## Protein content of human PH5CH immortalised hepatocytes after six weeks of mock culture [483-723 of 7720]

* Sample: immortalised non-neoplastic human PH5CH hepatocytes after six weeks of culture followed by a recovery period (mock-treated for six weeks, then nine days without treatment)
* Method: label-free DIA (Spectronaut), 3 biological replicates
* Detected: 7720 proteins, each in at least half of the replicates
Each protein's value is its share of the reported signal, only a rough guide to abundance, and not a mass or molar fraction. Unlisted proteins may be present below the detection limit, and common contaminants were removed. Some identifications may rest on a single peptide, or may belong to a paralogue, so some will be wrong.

483. Programmed cell death 6-interacting protein (PDCD6IP)	0.025%
484. Cytosolic acyl coenzyme A thioester hydrolase (ACOT7)	0.025%
485. Cytochrome c oxidase subunit 2 (MT-CO2)	0.025%
486. Dihydrolipoyllysine-residue succinyltransferase component of 2-oxoglutarate dehydrogenase complex, mitochondrial (DLST)	0.025%
487. Translationally-controlled tumor protein (TPT1)	0.025%
488. Tropomyosin alpha-3 chain (TPM3)	0.025%
489. Large ribosomal subunit protein uL16 (RPL10)	0.025%
490. La-related protein 1 (LARP1)	0.025%
491. Serine--tRNA ligase, cytoplasmic (SARS1)	0.024%
492. Transportin-1 (TNPO1)	0.024%
493. Charged multivesicular body protein 4b (CHMP4B)	0.024%
494. Vacuolar protein sorting-associated protein 35 (VPS35)	0.024%
495. Nicotinamide phosphoribosyltransferase (NAMPT)	0.024%
496. DNA topoisomerase 1 (TOP1)	0.024%
497. Glucose-6-phosphate 1-dehydrogenase (G6PD)	0.024%
498. Membrane-associated progesterone receptor component 2 (PGRMC2)	0.024%
499. Transcription elongation factor A protein 1 (TCEA1)	0.024%
500. Elongation factor 1-alpha 2 (EEF1A2)	0.024%
501. Cytochrome c (CYCS)	0.024%
502. Heterogeneous nuclear ribonucleoprotein F (HNRNPF)	0.024%
503. Adenylosuccinate synthetase isozyme 2 (ADSS2)	0.024%
504. Serrate RNA effector molecule homolog (SRRT)	0.024%
505. Splicing factor 3A subunit 1 (SF3A1)	0.024%
506. Thyroid hormone receptor-associated protein 3 (THRAP3)	0.024%
507. S-adenosylmethionine synthase isoform type-2 (MAT2A)	0.024%
508. Pre-mRNA-processing factor 19 (PRPF19)	0.024%
509. Serine/threonine-protein phosphatase 2A activator (PTPA)	0.024%
510. Splicing factor 3B subunit 3 (SF3B3)	0.024%
511. Ras suppressor protein 1 (RSU1)	0.024%
512. ATP-citrate synthase (ACLY)	0.024%
513. DNA repair protein RAD50 (RAD50)	0.024%
514. Extended synaptotagmin-1 (ESYT1)	0.024%
515. UMP-CMP kinase (CMPK1)	0.024%
516. DNA replication licensing factor MCM5 (MCM5)	0.024%
517. Eukaryotic peptide chain release factor subunit 1 (ETF1)	0.024%
518. Small ribosomal subunit protein eS17 (RPS17)	0.024%
519. POTE ankyrin domain family member F (POTEF)	0.023%
520. Double-stranded RNA-binding protein Staufen homolog 1 (STAU1)	0.023%
521. Small ribosomal subunit protein uS19 (RPS15)	0.023%
522. DNA repair nuclease/redox regulator APEX1 (APEX1)	0.023%
523. Palladin (PALLD)	0.023%
524. Ubiquitin-conjugating enzyme E2 D2 (UBE2D2)	0.023%
525. Large ribosomal subunit protein eL20 (RPL18A)	0.023%
526. DNA topoisomerase 2-alpha (TOP2A)	0.023%
527. Polyadenylate-binding protein 4 (PABPC4)	0.023%
528. Procollagen galactosyltransferase 1 (COLGALT1)	0.023%
529. Heterogeneous nuclear ribonucleoprotein D0 (HNRNPD)	0.023%
530. UBX domain-containing protein 7 (UBXN7)	0.023%
531. Myelin regulatory factor (MYRF)	0.023%
532. Tubulin-folding cofactor B (TBCB)	0.023%
533. Transferrin receptor protein 1 (TFRC)	0.023%
534. Small ubiquitin-related modifier 1 (SUMO1)	0.023%
535. Apoptosis inhibitor 5 (API5)	0.023%
536. Aldo-keto reductase family 1 member B1 (AKR1B1)	0.023%
537. Chromobox protein homolog 3 (CBX3)	0.023%
538. Proteasome subunit beta type-1 (PSMB1)	0.023%
539. Platelet-activating factor acetylhydrolase IB subunit alpha2 (PAFAH1B2)	0.023%
540. 26S proteasome non-ATPase regulatory subunit 13 (PSMD13)	0.023%
541. Acyl-protein thioesterase 1 (LYPLA1)	0.023%
542. FACT complex subunit SPT16 (SUPT16H)	0.023%
543. Cytosol aminopeptidase (LAP3)	0.023%
544. Eukaryotic translation elongation factor 1 epsilon-1 (EEF1E1)	0.023%
545. Cell division cycle 5-like protein (CDC5L)	0.023%
546. Heterogeneous nuclear ribonucleoprotein U-like protein 2 (HNRNPUL2)	0.023%
547. Fumarate hydratase, mitochondrial (FH)	0.023%
548. Cyclin-dependent kinase 1 (CDK1)	0.023%
549. Platelet-activating factor acetylhydrolase IB subunit alpha1 (PAFAH1B3)	0.023%
550. Regulator of nonsense transcripts 1 (UPF1)	0.022%
551. MICOS complex subunit MIC60 (IMMT)	0.022%
552. ATPase GET3 (GET3)	0.022%
553. TGF-beta receptor type-2 (TGFBR2)	0.022%
554. Tubulin alpha chain-like 3 (TUBAL3)	0.022%, seen in 2 of 3
555. Small ribosomal subunit protein eS6 (RPS6)	0.022%
556. Proteasome activator complex subunit 3 (PSME3)	0.022%
557. Enhancer of rudimentary homolog (ERH)	0.022%
558. Lactoylglutathione lyase (GLO1)	0.022%
559. Leucine--tRNA ligase, cytoplasmic (LARS1)	0.022%
560. Protein-glutamine gamma-glutamyltransferase 2 (TGM2)	0.022%
561. 116 kDa U5 small nuclear ribonucleoprotein component (EFTUD2)	0.022%
562. Nucleoside diphosphate kinase A (NME1)	0.022%
563. Sorting nexin-3 (SNX3)	0.022%
564. Hydroxyacyl-coenzyme A dehydrogenase, mitochondrial (HADH)	0.022%
565. Glyoxalase domain-containing protein 4 (GLOD4)	0.022%
566. Inactive histone-lysine N-methyltransferase 2E (KMT2E)	0.022%
567. ATP synthase F(0) complex subunit g, mitochondrial (ATP5MG)	0.022%
568. NSFL1 cofactor p47 (NSFL1C)	0.021%
569. Delta-1-pyrroline-5-carboxylate synthase (ALDH18A1)	0.021%
570. Rab GDP dissociation inhibitor beta (GDI2)	0.021%
571. Alpha-aminoadipic semialdehyde dehydrogenase (ALDH7A1)	0.021%
572. Proteasome subunit alpha type-3 (PSMA3)	0.021%
573. Heterogeneous nuclear ribonucleoprotein A0 (HNRNPA0)	0.021%
574. Fatty acid-binding protein 5 (FABP5)	0.021%
575. Serine/arginine-rich splicing factor 9 (SRSF9)	0.021%
576. Ataxin-2-like protein (ATXN2L)	0.021%
577. GMP synthase [glutamine-hydrolyzing] (GMPS)	0.021%
578. Sal-like protein 2 (SALL2)	0.021%
579. General transcription factor II-I (GTF2I)	0.021%
580. High mobility group protein HMG-I/HMG-Y (HMGA1)	0.021%
581. Tetratricopeptide repeat protein 1 (TTC1)	0.021%
582. Microtubule-associated protein 4 (MAP4)	0.021%
583. Protein CDV3 homolog (CDV3)	0.021%
584. U6 snRNA-associated Sm-like protein LSm8 (LSM8)	0.021%
585. Thioredoxin-related transmembrane protein 1 (TMX1)	0.021%
586. Dynamin-1-like protein (DNM1L)	0.02%
587. Phenylalanine--tRNA ligase beta subunit (FARSB)	0.02%
588. Bifunctional glutamate/proline--tRNA ligase (EPRS1)	0.02%
589. Catenin alpha-1 (CTNNA1)	0.02%
590. Dynein axonemal heavy chain 8 (DNAH8)	0.02%
591. Vesicular integral-membrane protein VIP36 (LMAN2)	0.02%
592. Endoplasmic reticulum resident protein 44 (ERP44)	0.02%
593. Putative heat shock protein HSP 90-beta 2 (HSP90AB2P)	0.02%
594. Aspartate--tRNA ligase, cytoplasmic (DARS1)	0.02%
595. Lysosome-associated membrane glycoprotein 2 (LAMP2)	0.02%
596. N-acetylneuraminate-9-phosphate synthase (NANS)	0.02%
597. Dynactin subunit 2 (DCTN2)	0.02%
598. Annexin A1 (ANXA1)	0.02%
599. Ubiquitin-like FUBI-ribosomal protein eS30 fusion protein (FAU)	0.02%
600. Peptidyl-prolyl cis-trans isomerase F, mitochondrial (PPIF)	0.02%
601. Ubiquitin-associated protein 2-like (UBAP2L)	0.02%
602. Copine-3 (CPNE3)	0.02%
603. Transcription elongation regulator 1 (TCERG1)	0.02%
604. Glycogen phosphorylase, brain form (PYGB)	0.02%
605. Calponin-3 (CNN3)	0.02%
606. Cold shock domain-containing protein E1 (CSDE1)	0.02%
607. Eukaryotic translation initiation factor 5B (EIF5B)	0.02%
608. DnaJ homolog subfamily B member 1 (DNAJB1)	0.02%
609. Heterogeneous nuclear ribonucleoprotein H3 (HNRNPH3)	0.02%
610. U2 small nuclear ribonucleoprotein A' (SNRPA1)	0.019%
611. Eukaryotic translation initiation factor 3 subunit I (EIF3I)	0.019%
612. Carbonyl reductase [NADPH] 1 (CBR1)	0.019%
613. Alanine--tRNA ligase, cytoplasmic (AARS1)	0.019%
614. Small ribosomal subunit protein eS24 (RPS24)	0.019%
615. Leucine-rich repeat-containing protein 47 (LRRC47)	0.019%
616. Developmentally-regulated GTP-binding protein 1 (DRG1)	0.019%
617. 26S proteasome regulatory subunit 6B (PSMC4)	0.019%
618. Succinate dehydrogenase [ubiquinone] iron-sulfur subunit, mitochondrial (SDHB)	0.019%
619. Tropomyosin alpha-1 chain (TPM1)	0.019%
620. Cytoplasmic aconitate hydratase (ACO1)	0.019%
621. DNA replication licensing factor MCM6 (MCM6)	0.019%
622. Microsomal glutathione S-transferase 2 (MGST2)	0.019%
623. SUMO-conjugating enzyme UBC9 (UBE2I)	0.019%
624. Caldesmon (CALD1)	0.019%
625. ATP synthase peripheral stalk subunit d, mitochondrial (ATP5PD)	0.019%
626. RNA-binding protein 4B (RBM4B)	0.019%
627. Small ribosomal subunit protein uS7 (RPS5)	0.019%
628. Phenylalanine--tRNA ligase alpha subunit (FARSA)	0.019%
629. Large proline-rich protein BAG6 (BAG6)	0.019%
630. Ornithine aminotransferase, mitochondrial (OAT)	0.019%
631. Nicotinamide N-methyltransferase (NNMT)	0.019%
632. Isoleucine--tRNA ligase, cytoplasmic (IARS1)	0.019%
633. Valine--tRNA ligase (VARS1)	0.019%
634. Actin-related protein 2/3 complex subunit 5 (ARPC5)	0.019%
635. Copine-8 (CPNE8)	0.019%
636. Kelch repeat and BTB domain-containing protein 12 (KBTBD12)	0.019%
637. Myb-binding protein 1A (MYBBP1A)	0.019%
638. Apoptosis-inducing factor 1, mitochondrial (AIFM1)	0.019%
639. Nucleolar and coiled-body phosphoprotein 1 (NOLC1)	0.018%
640. 28S rRNA (cytosine(4447)-C(5))-methyltransferase (NOP2)	0.018%
641. N-acetylglucosamine-6-sulfatase (GNS)	0.018%
642. Ribosome-binding protein 1 (RRBP1)	0.018%
643. ATP synthase F(1) complex subunit gamma, mitochondrial (ATP5F1C)	0.018%
644. Uncharacterized protein C10orf67, mitochondrial (C10orf67)	0.018%
645. EH domain-containing protein 4 (EHD4)	0.018%
646. Insulin-like growth factor 2 mRNA-binding protein 3 (IGF2BP3)	0.018%
647. AP-2 complex subunit beta (AP2B1)	0.018%
648. Cleavage and polyadenylation specificity factor subunit 5 (NUDT21)	0.018%
649. ATP synthase F(1) complex subunit delta, mitochondrial (ATP5F1D)	0.018%
650. Prothymosin alpha (PTMA)	0.018%
651. Guanine nucleotide exchange factor VAV2 (VAV2)	0.018%
652. Histone deacetylase complex subunit SAP18 (SAP18)	0.018%
653. DnaJ homolog subfamily C member 7 (DNAJC7)	0.018%
654. Tubulin-specific chaperone A (TBCA)	0.018%
655. Calpain small subunit 1 (CAPNS1)	0.018%
656. Large neutral amino acids transporter small subunit 1 (SLC7A5)	0.018%
657. Coronin-1B (CORO1B)	0.018%
658. Medium-chain specific acyl-CoA dehydrogenase, mitochondrial (ACADM)	0.018%
659. Host cell factor 1 (HCFC1)	0.018%
660. Septin-7 (SEPTIN7)	0.018%
661. Hypoxanthine-guanine phosphoribosyltransferase (HPRT1)	0.018%
662. Eukaryotic translation initiation factor 3 subunit F (EIF3F)	0.018%
663. Heterogeneous nuclear ribonucleoprotein A/B (HNRNPAB)	0.018%
664. DnaJ homolog subfamily C member 9 (DNAJC9)	0.018%
665. RRP12-like protein (RRP12)	0.018%
666. Eukaryotic translation initiation factor 3 subunit E (EIF3E)	0.018%
667. Large ribosomal subunit protein eL21 (RPL21)	0.018%
668. N-alpha-acetyltransferase 15, NatA auxiliary subunit (NAA15)	0.018%
669. Histone deacetylase 1 (HDAC1)	0.018%
670. Methyl-CpG-binding domain protein 1 (MBD1)	0.018%
671. Microtubule-associated protein 1 light chain 3 alpha (MAP1LC3A)	0.018%
672. Ras GTPase-activating-like protein IQGAP1 (IQGAP1)	0.018%
673. Cytotoxic granule associated RNA binding protein TIA1 (TIA1)	0.018%
674. Eukaryotic translation initiation factor 2 subunit 2 (EIF2S2)	0.018%
675. ATP-binding cassette sub-family F member 1 (ABCF1)	0.017%
676. Protein transport protein Sec31A (SEC31A)	0.017%
677. Tensin-1 (TNS1)	0.017%
678. Adenylate kinase 2, mitochondrial (AK2)	0.017%
679. Hypoxia up-regulated protein 1 (HYOU1)	0.017%
680. Voltage-gated monoatomic cation channel TMEM109 (TMEM109)	0.017%
681. Cleavage and polyadenylation specificity factor subunit 7 (CPSF7)	0.017%
682. Sorting nexin-12 (SNX12)	0.017%
683. Protein phosphatase 1 regulatory subunit 12A (PPP1R12A)	0.017%
684. Protein RCC2 (RCC2)	0.017%
685. Inosine triphosphate pyrophosphatase (ITPA)	0.017%
686. Transforming protein RhoA (RHOA)	0.017%
687. Cytochrome c oxidase subunit 5B, mitochondrial (COX5B)	0.017%
688. Myotrophin (MTPN)	0.017%
689. Trifunctional enzyme subunit alpha, mitochondrial (HADHA)	0.017%
690. Enoyl-CoA hydratase, mitochondrial (ECHS1)	0.017%
691. Zinc finger protein 706 (ZNF706)	0.017%
692. Xaa-Pro dipeptidase (PEPD)	0.017%
693. Dihydrolipoyl dehydrogenase, mitochondrial (DLD)	0.017%
694. Nucleoprotein TPR (TPR)	0.017%
695. Zinc finger RNA-binding protein (ZFR)	0.017%
696. Hexokinase-1 (HK1)	0.017%
697. DNA replication licensing factor MCM4 (MCM4)	0.017%
698. EF-hand domain-containing protein D2 (EFHD2)	0.017%
699. Puromycin-sensitive aminopeptidase (NPEPPS)	0.017%
700. Cleavage stimulation factor subunit 2 (CSTF2)	0.017%
701. 26S proteasome regulatory subunit 10B (PSMC6)	0.017%
702. Threonine--tRNA ligase 2, cytoplasmic (TARS3)	0.017%
703. DNA mismatch repair protein Msh6 (MSH6)	0.017%
704. Methionine--tRNA ligase, cytoplasmic (MARS1)	0.017%
705. Dihydropyrimidinase-related protein 2 (DPYSL2)	0.017%
706. Mitochondrial adenyl nucleotide antiporter SLC25A24 (SLC25A24)	0.017%
707. Caveolae-associated protein 1 (CAVIN1)	0.017%
708. Adenylate kinase isoenzyme 1 (AK1)	0.017%
709. Nuclear transport factor 2 (NUTF2)	0.017%
710. Lysine--tRNA ligase (KARS1)	0.017%
711. Signal peptide peptidase-like 2C (SPPL2C)	0.016%, seen in 2 of 3
712. ATP synthase F(1) complex subunit epsilon, mitochondrial (ATP5F1E/ATP5F1EP2)	0.016%
713. 2,4-dienoyl-CoA reductase [(3E)-enoyl-CoA-producing], mitochondrial (DECR1)	0.016%
714. Exportin-1 (XPO1)	0.016%
715. Nuclear migration protein nudC (NUDC)	0.016%
716. Phosphoserine aminotransferase (PSAT1)	0.016%
717. B-cell receptor-associated protein 31 (BCAP31)	0.016%
718. cAMP-dependent protein kinase type I-alpha regulatory subunit (PRKAR1A)	0.016%
719. Tyrosine--tRNA ligase, cytoplasmic (YARS1)	0.016%
720. Tumor protein D54 (TPD52L2)	0.016%
721. Probable ATP-dependent RNA helicase DDX46 (DDX46)	0.016%
722. Thymidylate kinase (DTYMK)	0.016%
723. Guanine nucleotide-binding protein G(I)/G(S)/G(T) subunit beta-2 (GNB2)	0.016%